**zmp:0000000624 – Protein cholesin isoform X1 in Danio rerio**

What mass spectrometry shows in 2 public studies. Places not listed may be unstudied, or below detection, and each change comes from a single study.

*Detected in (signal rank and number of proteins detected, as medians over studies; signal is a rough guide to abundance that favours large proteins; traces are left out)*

• PAC2 cells; no. 3600 of 6400 (1 study)
• sperm; no. 3200 of 4700 (1 study)

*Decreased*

• zebrafish PAC2 embryonic cell line cultured cells; day 14 (stationary phase) vs day 8 (exponential phase): 1.9x (n=4)
• zebrafish PAC2 embryonic cell line cultured cells; day 28 (late stationary phase) vs day 4 (early exponential phase): 1.9x (n=3)
• zebrafish PAC2 embryonic cell line cultured cells; day 18 (early stationary phase) vs day 7 (mid-exponential phase): 3.2x (n=3)